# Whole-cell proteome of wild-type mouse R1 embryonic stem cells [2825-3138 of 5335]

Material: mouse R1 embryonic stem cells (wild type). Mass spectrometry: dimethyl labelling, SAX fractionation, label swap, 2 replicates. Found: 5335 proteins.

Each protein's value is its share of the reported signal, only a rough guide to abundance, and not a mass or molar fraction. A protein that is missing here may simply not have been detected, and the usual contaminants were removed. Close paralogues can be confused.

Trmt5 (tRNA (guanine(37)-N(1))-methyltransferase): 24 ppm; Mvb12a (Multivesicular body subunit 12A): 24 ppm; Itgb6 (Integrin beta-6): 24 ppm, found in 1 of 2; Slc7a3 (Cationic amino acid transporter 3): 24 ppm; Gle1 (mRNA export factor GLE1): 24 ppm; Rcn2 (Reticulocalbin-2): 24 ppm; Rbbp9 (Serine hydrolase RBBP9): 24 ppm; Mlh1 (DNA mismatch repair protein Mlh1): 24 ppm; Cds2 (Phosphatidate cytidylyltransferase 2): 24 ppm; Mtx2 (Metaxin-2): 24 ppm; Sars2 (Serine--tRNA ligase, mitochondrial): 24 ppm; Use1 (Vesicle transport protein USE1): 24 ppm; Ppip5k2 (Inositol hexakisphosphate and diphosphoinositol-pentakisphosphate kinase 2): 24 ppm; Sec24a (Protein transport protein Sec24A): 24 ppm; Mrps16 (Small ribosomal subunit protein bS16m): 24 ppm, found in 1 of 2; Stxbp3 (Syntaxin-binding protein 3): 24 ppm; Ctcf (Transcriptional repressor CTCF): 24 ppm; Riox2 (Ribosomal oxygenase 2): 24 ppm; Sos1 (Son of sevenless homolog 1): 24 ppm; Rcl1 (RNA 3'-terminal phosphate cyclase-like protein): 24 ppm; Tmem43 (Transmembrane protein 43): 24 ppm; Pdcd4 (Programmed cell death protein 4): 24 ppm; Ptges2 (Prostaglandin E synthase 2): 24 ppm; Ppp1r10 (Serine/threonine-protein phosphatase 1 regulatory subunit 10): 23 ppm.
Marchf5 (E3 ubiquitin-protein ligase MARCHF5): 23 ppm; Foxp4 (Forkhead box protein P4): 23 ppm; Pde6d (Retinal rod rhodopsin-sensitive cGMP 3',5'-cyclic phosphodiesterase subunit delta): 23 ppm; Ccdc12 (Coiled-coil domain-containing protein 12): 23 ppm; Eipr1 (EARP and GARP complex-interacting protein 1): 23 ppm; S100a10 (Protein S100-A10): 23 ppm; Ddx11 (ATP-dependent DNA helicase DDX11): 23 ppm; Mtss1 (Protein MTSS 1): 23 ppm; Gmfb (Glia maturation factor beta): 23 ppm, found in 1 of 2; Dnajb12 (DnaJ homolog subfamily B member 12): 23 ppm; Epb41l1 (Band 4.1-like protein 1): 23 ppm; Ap3s2 (AP-3 complex subunit sigma-2): 23 ppm; Pycr3 (Pyrroline-5-carboxylate reductase 3): 23 ppm; Tasor (Protein TASOR): 23 ppm; Dis3l2 (DIS3-like exonuclease 2): 23 ppm; Raf1 (RAF proto-oncogene serine/threonine-protein kinase): 23 ppm; Psmf1 (Proteasome inhibitor PI31 subunit): 23 ppm; Ate1 (Arginyl-tRNA--protein transferase 1): 23 ppm; Msi2 (RNA-binding protein Musashi homolog 2): 23 ppm; Setx (Probable helicase senataxin): 23 ppm; Taf5 (Transcription initiation factor TFIID subunit 5): 23 ppm; Smc5 (Structural maintenance of chromosomes protein 5): 23 ppm; Fyttd1 (UAP56-interacting factor): 23 ppm; Snx27 (Sorting nexin-27): 23 ppm.
Prp4k (Serine/threonine-protein kinase PRP4 homolog): 23 ppm; Med24 (Mediator of RNA polymerase II transcription subunit 24): 23 ppm; Rab21 (Ras-related protein Rab-21): 23 ppm; Oxnad1 (Oxidoreductase NAD-binding domain-containing protein 1): 23 ppm; Pnpo (Pyridoxine-5'-phosphate oxidase): 23 ppm; Ect2 (Protein ECT2): 23 ppm; Kyat3 (Kynurenine--oxoglutarate transaminase 3): 23 ppm; Poglut1 (Protein O-glucosyltransferase 1): 23 ppm; Chmp7 (Charged multivesicular body protein 7): 23 ppm; Gon4l (GON-4-like protein): 23 ppm; Dmd (Dystrophin Dp71ab): 23 ppm; Tdp2 (Tyrosyl-DNA phosphodiesterase 2): 23 ppm; Mark2 (Serine/threonine-protein kinase MARK2): 22 ppm; Rimoc1 (RAB7A-interacting MON1-CCZ1 complex subunit 1): 22 ppm; Rnf113a2 (Ring finger protein 113A2): 22 ppm; Tst (Thiosulfate sulfurtransferase): 22 ppm; Cyp20a1 (Cytochrome P450 20A1): 22 ppm; Ptms (Parathymosin): 22 ppm; Ermp1 (Endoplasmic reticulum metallopeptidase 1): 22 ppm; Cul4a (Cullin-4A): 22 ppm; Acss2 (Acetyl-coenzyme A synthetase, cytoplasmic): 22 ppm; Gpn3 (GPN-loop GTPase 3): 22 ppm; Haus2 (HAUS augmin-like complex subunit 2): 22 ppm; Mogs (Mannosyl-oligosaccharide glucosidase): 22 ppm.
Vamp3 (Vesicle-associated membrane protein 3): 22 ppm; Calb2 (Calretinin): 22 ppm; Dusp3 (Dual specificity protein phosphatase 3): 22 ppm; Slc25a15 (Mitochondrial ornithine transporter 1): 22 ppm; Paip1 (Polyadenylate-binding protein-interacting protein 1): 22 ppm; Klc1 (Kinesin light chain 1): 22 ppm; Dnajc3 (DnaJ homolog subfamily C member 3): 22 ppm; Chek2 (Serine/threonine-protein kinase Chk2): 22 ppm; Wbp4 (WW domain-binding protein 4): 22 ppm; Emc3 (ER membrane protein complex subunit 3): 22 ppm; Babam2 (BRISC and BRCA1-A complex member 2): 22 ppm; Phactr4 (Phosphatase and actin regulator 4): 22 ppm; Ptpn2 (Tyrosine-protein phosphatase non-receptor type 2): 22 ppm; Rrp9 (U3 small nucleolar RNA-interacting protein 2): 22 ppm; Bcas3 (BCAS3 microtubule associated cell migration factor): 22 ppm; Ankrd46 (Ankyrin repeat domain-containing protein 46): 22 ppm; Mpst (3-mercaptopyruvate sulfurtransferase): 22 ppm; Rbbp6 (E3 ubiquitin-protein ligase RBBP6): 22 ppm; Pls3 (Plastin-3): 22 ppm; Rpp40 (Ribonuclease P protein subunit p40): 22 ppm; Fignl1 (Fidgetin-like protein 1): 22 ppm; Lgals3 (Galectin-3): 22 ppm; Arid3b (AT-rich interactive domain-containing protein 3B): 22 ppm; Rab11fip1 (Rab11 family-interacting protein 1): 22 ppm.
Psmg4 (Proteasome assembly chaperone 4): 22 ppm; Taf5l (TAF5-like RNA polymerase II p300/CBP-associated factor-associated factor 65 kDa subunit 5L): 22 ppm; Relch (RAB11-binding protein RELCH): 22 ppm; Nqo2 (Ribosyldihydronicotinamide dehydrogenase [quinone]): 22 ppm; Naa16 (N-alpha-acetyltransferase 16, NatA auxiliary subunit): 22 ppm; Tlk1 (Serine/threonine-protein kinase tousled-like 1): 22 ppm; Mrpl38 (Large ribosomal subunit protein mL38): 22 ppm, found in 1 of 2; Nt5c3a (Cytosolic 5'-nucleotidase 3A): 22 ppm; Gpx1 (Glutathione peroxidase 1): 22 ppm; Patl1 (Protein PAT1 homolog 1): 22 ppm; Wdr73 (Integrator complex assembly factor WDR73): 22 ppm; Epb41 (Protein 4.1): 22 ppm; Nudt2 (Bis(5'-nucleosyl)-tetraphosphatase [asymmetrical]): 22 ppm; Ncbp2 (Nuclear cap-binding protein subunit 2): 22 ppm; Enox1 (Ecto-NOX disulfide-thiol exchanger 1): 22 ppm; Pbk (Lymphokine-activated killer T-cell-originated protein kinase): 21 ppm; Ppp1r11 (E3 ubiquitin-protein ligase PPP1R11): 21 ppm; Ripk1 (Receptor-interacting serine/threonine-protein kinase 1): 21 ppm; Ephb3 (Ephrin type-B receptor 3): 21 ppm; Chm (Rab proteins geranylgeranyltransferase component A 1): 21 ppm; Lcmt1 (Leucine carboxyl methyltransferase 1): 21 ppm; Dcun1d1 (DCN1-like protein 1): 21 ppm; Pcmt1 (Protein-L-isoaspartate(D-aspartate) O-methyltransferase): 21 ppm; Poglut2 (Protein O-glucosyltransferase 2): 21 ppm.
Tbcc (Tubulin-specific chaperone C): 21 ppm; Pgpep1 (Pyroglutamyl-peptidase 1): 21 ppm; Ccdc97 (Coiled-coil domain-containing protein 97): 21 ppm; Ergic3 (Endoplasmic reticulum-Golgi intermediate compartment protein 3): 21 ppm; Polr3a (DNA-directed RNA polymerase): 21 ppm; Nudt3 (Diphosphoinositol polyphosphate phosphohydrolase 1): 21 ppm; Lrrc34 (Leucine-rich repeat-containing protein 34): 21 ppm; Ifrd2 (Interferon-related developmental regulator 2): 21 ppm; Hars2 (Histidine--tRNA ligase, mitochondrial): 21 ppm; Hook3 (Protein Hook homolog 3): 21 ppm; Arfip1 (Arfaptin-1): 21 ppm; Elmo2 (Engulfment and cell motility protein 2): 21 ppm; Zng1 (Zinc-regulated GTPase metalloprotein activator 1): 21 ppm; Msh3 (DNA mismatch repair protein Msh3): 21 ppm; Snrnp27 (U4/U6.U5 small nuclear ribonucleoprotein 27 kDa protein): 21 ppm; Commd2 (COMM domain-containing protein 2): 21 ppm; Cox7a2l (Cytochrome c oxidase subunit 7A2-like, mitochondrial): 21 ppm; Abcb7 (Iron-sulfur clusters transporter ABCB7, mitochondrial): 21 ppm; Vps45 (Vacuolar protein sorting-associated protein 45): 21 ppm; Mta3 (Metastasis-associated protein MTA3): 21 ppm; Ndrg3 (Protein NDRG3): 21 ppm; Myo9b (Unconventional myosin-IXb): 21 ppm; Mrpl45 (Large ribosomal subunit protein mL45): 21 ppm; Golga2 (Golgin subfamily A member 2): 21 ppm.
Chmp3 (Charged multivesicular body protein 3): 21 ppm; Wdr11 (WD repeat-containing protein 11): 21 ppm; Cdk5 (Cyclin-dependent kinase 5): 21 ppm; Tprkb (EKC/KEOPS complex subunit Tprkb): 21 ppm; Lrch4 (Leucine-rich repeat and calponin homology domain-containing protein 4): 21 ppm; Phpt1 (14 kDa phosphohistidine phosphatase): 21 ppm; Gemin2 (Gem-associated protein 2): 21 ppm; Kdsr (3-ketodihydrosphingosine reductase): 21 ppm; Peg10 (Retrotransposon-derived protein PEG10): 21 ppm; Rasa1 (Ras GTPase-activating protein 1): 21 ppm; Bin2 (Bridging integrator 2): 21 ppm; Arhgef7 (Rho guanine nucleotide exchange factor 7): 21 ppm; Tsen54 (tRNA-splicing endonuclease subunit Sen54): 21 ppm; Mia2 (Melanoma inhibitory activity protein 2): 21 ppm; Gnas (Guanine nucleotide-binding protein G(s) subunit alpha isoforms short): 21 ppm; Pou2f1/Pou2f3 (POU domain, class 2, transcription factor 1): 21 ppm; Sf3b4 (Splicing factor 3B subunit 4): 21 ppm, found in 1 of 2; Rabgef1 (Rab5 GDP/GTP exchange factor): 21 ppm; Arl6ip1 (ADP-ribosylation factor-like protein 6-interacting protein 1): 21 ppm; Minpp1 (Multiple inositol polyphosphate phosphatase 1): 21 ppm; Crtap (Cartilage-associated protein): 21 ppm; Rpusd2 (Pseudouridylate synthase RPUSD2): 21 ppm; Dda1 (DET1- and DDB1-associated protein 1): 21 ppm; Snrpc (U1 small nuclear ribonucleoprotein C): 21 ppm.
Mtarc2 (Mitochondrial amidoxime reducing component 2): 21 ppm; Dock1 (Dedicator of cytokinesis protein 1): 21 ppm; Apoo (MICOS complex subunit Mic26): 20 ppm; Papolg (Poly(A) polymerase gamma): 20 ppm; Hpcal1 (Hippocalcin-like protein 1): 20 ppm; Polr3h (DNA-directed RNA polymerase III subunit RPC8): 20 ppm; Znf143 (Zinc finger protein 143): 20 ppm; Tp53rkb (EKC/KEOPS complex subunit Tp53rkb): 20 ppm; Vamp7 (Vesicle-associated membrane protein 7): 20 ppm; Cebpz (CCAAT/enhancer-binding protein zeta): 20 ppm; Aldh5a1 (Succinate-semialdehyde dehydrogenase, mitochondrial): 20 ppm; Acot8 (Acyl-coenzyme A thioesterase 8): 20 ppm; Coq9 (Ubiquinone biosynthesis protein COQ9, mitochondrial): 20 ppm; Pex14 (Peroxisomal membrane protein PEX14): 20 ppm; Heatr5b (HEAT repeat-containing protein 5B): 20 ppm; Arfgap2 (ADP-ribosylation factor GTPase-activating protein 2): 20 ppm; Plekha7 (Pleckstrin homology domain-containing family A member 7): 20 ppm; Fam177a1 (Protein FAM177A1): 20 ppm; Dync1li2 (Cytoplasmic dynein 1 light intermediate chain 2): 20 ppm; Usp1 (Ubiquitin carboxyl-terminal hydrolase 1): 20 ppm; Skt (Sickle tail protein): 20 ppm; Brat1 (Integrator complex assembly factor BRAT1): 20 ppm; Acsf2 (Medium-chain acyl-CoA ligase ACSF2, mitochondrial): 20 ppm; Prkrip1 (PRKR-interacting protein 1): 20 ppm.
Commd9 (COMM domain-containing protein 9): 20 ppm; Commd4 (COMM domain-containing protein 4): 20 ppm; Snap47 (Synaptosomal-associated protein 47): 20 ppm; Cdca3 (Cell division cycle-associated protein 3): 20 ppm; Med20 (Mediator of RNA polymerase II transcription subunit 20): 20 ppm; Cetn3 (Centrin-3): 20 ppm; Gtf2h1 (General transcription factor IIH subunit 1): 20 ppm; Rida (2-iminobutanoate/2-iminopropanoate deaminase): 20 ppm; Capg (Macrophage-capping protein): 20 ppm; Rab5c (Ras-related protein Rab-5C): 20 ppm; Dhx16 (Pre-mRNA-splicing factor ATP-dependent RNA helicase DHX16): 20 ppm; Cdc40 (Pre-mRNA-processing factor 17): 20 ppm; Mrpl27 (Large ribosomal subunit protein bL27m): 20 ppm; Abcb6 (ATP-binding cassette sub-family B member 6): 20 ppm; Ndufs7 (NADH dehydrogenase [ubiquinone] iron-sulfur protein 7, mitochondrial): 20 ppm; Parp2 (Poly [ADP-ribose] polymerase 2): 20 ppm; Aagab (Alpha- and gamma-adaptin-binding protein p34): 20 ppm; Snx9 (Sorting nexin-9): 20 ppm; Ube2q2 (Ubiquitin-conjugating enzyme E2 Q2): 20 ppm; Cenpf (Centromere protein F): 20 ppm; Rras (Ras-related protein R-Ras): 20 ppm; Plcg2 (1-phosphatidylinositol 4,5-bisphosphate phosphodiesterase gamma-2): 20 ppm; Mrps11 (Small ribosomal subunit protein uS11m): 20 ppm; Cep131 (Centrosomal protein of 131 kDa): 20 ppm.
Wdr43 (WD repeat-containing protein 43): 20 ppm; Pqbp1 (Polyglutamine-binding protein 1): 20 ppm; Fcho2 (F-BAR domain only protein 2): 20 ppm; Elp5 (Elongator complex protein 5): 20 ppm; Ndufa12 (NADH dehydrogenase [ubiquinone] 1 alpha subcomplex subunit 12): 19 ppm; Tpm1 (Tropomyosin 1, alpha): 19 ppm, found in 1 of 2; Jmjd1c (Probable JmjC domain-containing histone demethylation protein 2C): 19 ppm; Isy1 (Pre-mRNA-splicing factor ISY1 homolog): 19 ppm; Hspg2 (Basement membrane-specific heparan sulfate proteoglycan core protein): 19 ppm; Dag1 (Dystroglycan 1): 19 ppm; Cpox (Oxygen-dependent coproporphyrinogen-III oxidase, mitochondrial): 19 ppm; Triobp (TRIO and F-actin-binding protein): 19 ppm; Plxna1 (Plexin-A1): 19 ppm; Sh3glb2 (Endophilin-B2): 19 ppm; Gtse1 (G2 and S phase-expressed protein 1): 19 ppm; Myd88 (Myeloid differentiation primary response protein MyD88): 19 ppm, found in 1 of 2; Mrpl24 (Large ribosomal subunit protein uL24m): 19 ppm; Prepl (Prolyl endopeptidase-like): 19 ppm; Pnkp (Bifunctional polynucleotide phosphatase/kinase): 19 ppm; Cep85 (Centrosomal protein of 85 kDa): 19 ppm; Ctsc (Dipeptidyl peptidase 1): 19 ppm; Rpf2 (Ribosome production factor 2 homolog): 19 ppm; Ifi30 (Gamma-interferon-inducible lysosomal thiol reductase): 19 ppm, found in 1 of 2; Prcp (Lysosomal Pro-X carboxypeptidase): 19 ppm.
Tfb1m (Dimethyladenosine transferase 1, mitochondrial): 19 ppm; Ccdc43 (Coiled-coil domain-containing protein 43): 19 ppm; Crabp1 (Cellular retinoic acid-binding protein 1): 19 ppm; Pelo (Protein pelota homolog): 19 ppm; Tnks1bp1 (182 kDa tankyrase-1-binding protein): 19 ppm; Mphosph10 (U3 small nucleolar ribonucleoprotein protein MPP10): 19 ppm; Cdk12 (Cyclin-dependent kinase 12): 19 ppm; Ube2r2 (Ubiquitin-conjugating enzyme E2 R2): 19 ppm; Atf7ip (Activating transcription factor 7-interacting protein 1): 19 ppm; Fdxr (NADPH:adrenodoxin oxidoreductase, mitochondrial): 19 ppm; Cirbp (Cold-inducible RNA-binding protein): 19 ppm; M1ap (Meiosis 1 arrest protein): 19 ppm; Q9D7E4 (UPF0449 protein C19orf25 homolog): 19 ppm; Fbxo2 (F-box only protein 2): 19 ppm; Nectin2 (Nectin-2): 19 ppm; Aup1 (Lipid droplet-regulating VLDL assembly factor AUP1): 19 ppm; Nop9 (Nucleolar protein 9): 19 ppm; Naxd (ATP-dependent (S)-NAD(P)H-hydrate dehydratase): 19 ppm; Utp6 (U3 small nucleolar RNA-associated protein 6 homolog): 19 ppm; Polr3d (DNA-directed RNA polymerase III subunit RPC4): 19 ppm; Rer1 (Protein RER1): 19 ppm; P4ha1 (Prolyl 4-hydroxylase subunit alpha-1): 19 ppm; Tarbp1 (tRNA (guanosine(18)-2'-O)-methyltransferase TARBP1): 19 ppm; Nt5c2 (Cytosolic purine 5'-nucleotidase): 19 ppm.
Dcp2 (m7GpppN-mRNA hydrolase): 19 ppm; Exosc2 (Exosome complex component RRP4): 19 ppm; Gng12 (Guanine nucleotide-binding protein G(I)/G(S)/G(O) subunit gamma-12): 19 ppm; Esyt2 (Extended synaptotagmin-2): 19 ppm; Mif4gd (MIF4G domain-containing protein): 19 ppm; Zfand6 (AN1-type zinc finger protein 6): 19 ppm; Sec16a (Protein transport protein Sec16A): 19 ppm; Fkbp15 (FK506-binding protein 15): 19 ppm; Ergic2 (Endoplasmic reticulum-Golgi intermediate compartment protein 2): 19 ppm; Nnt (NAD(P) transhydrogenase, mitochondrial): 19 ppm; Elp4 (Elongator complex protein 4): 19 ppm; Prkacb (cAMP-dependent protein kinase catalytic subunit beta): 19 ppm; Srgap2 (SLIT-ROBO Rho GTPase-activating protein 2): 19 ppm; Gmfg (Glia maturation factor gamma): 19 ppm; Dock5 (Dedicator of cytokinesis protein 5): 19 ppm; Gprc5a (Retinoic acid-induced protein 3): 19 ppm; Ddx51 (ATP-dependent RNA helicase DDX51): 19 ppm; Rbl1 (Retinoblastoma-like protein 1): 19 ppm; Pole2 (DNA polymerase epsilon subunit 2): 19 ppm; Sfswap (Splicing factor, suppressor of white-apricot homolog): 19 ppm; Magt1 (Dolichyl-diphosphooligosaccharide--protein glycosyltransferase subunit MAGT1): 19 ppm; Cog6 (Conserved oligomeric Golgi complex subunit 6): 19 ppm; Cc2d1a (Coiled-coil and C2 domain-containing protein 1A): 19 ppm; Ints5 (Integrator complex subunit 5): 18 ppm.
Vps16 (Vacuolar protein sorting-associated protein 16 homolog): 18 ppm; Mios (GATOR2 complex protein MIOS): 18 ppm; Renbp (N-acylglucosamine 2-epimerase): 18 ppm; Nt5dc2 (5'-nucleotidase domain containing 2): 18 ppm; Apmap (Adipocyte plasma membrane-associated protein): 18 ppm; Xrcc1 (DNA repair protein XRCC1): 18 ppm; Eif2ak2 (Interferon-induced, double-stranded RNA-activated protein kinase): 18 ppm; Polr2l (DNA-directed RNA polymerases I, II, and III subunit RPABC5): 18 ppm; Gpatch8 (G patch domain-containing protein 8): 18 ppm; Ckap2 (Cytoskeleton-associated protein 2): 18 ppm; Pi4kb (Phosphatidylinositol 4-kinase beta): 18 ppm; Ftsj1 (tRNA (cytidine(32)/guanosine(34)-2'-O)-methyltransferase): 18 ppm; Ncoa3 (Nuclear receptor coactivator 3): 18 ppm; Ibtk (Inhibitor of Bruton tyrosine kinase): 18 ppm; Atxn3 (Ataxin-3): 18 ppm; Ap2s1 (AP-2 complex subunit sigma): 18 ppm; Sun1 (SUN domain-containing protein 1): 18 ppm; Noct (Nocturnin): 18 ppm; Dido1 (Death-inducer obliterator 1): 18 ppm; Txlng (Gamma-taxilin): 18 ppm; Sri (Sorcin): 18 ppm; L3mbtl2 (Lethal(3)malignant brain tumor-like protein 2): 18 ppm; Arfrp1 (ADP-ribosylation factor-related protein 1): 18 ppm; Bub1 (Mitotic checkpoint serine/threonine-protein kinase BUB1): 18 ppm.
Smad4 (Mothers against decapentaplegic homolog 4): 18 ppm; Ctu2 (Cytoplasmic tRNA 2-thiolation protein 2): 18 ppm.